== Gallus gallus Copper transport protein (SLC31A1) [A0A1D5PYH2] ==

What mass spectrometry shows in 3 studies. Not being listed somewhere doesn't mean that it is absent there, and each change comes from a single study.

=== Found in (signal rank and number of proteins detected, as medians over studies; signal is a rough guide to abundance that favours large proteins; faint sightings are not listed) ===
- chondrogenic micromass culture — no. 3200 of 5900 (1 study)
- brain — no. 3900 of 6300 (1 study)
- midbrain — no. 3800 of 5800 (1 study)

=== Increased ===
- day 6 vs day 1 of chondrogenic culture [chondrogenic micromass cultures from chicken embryonic limb bud chondroprogenitor cells]: 1.7x (n=3)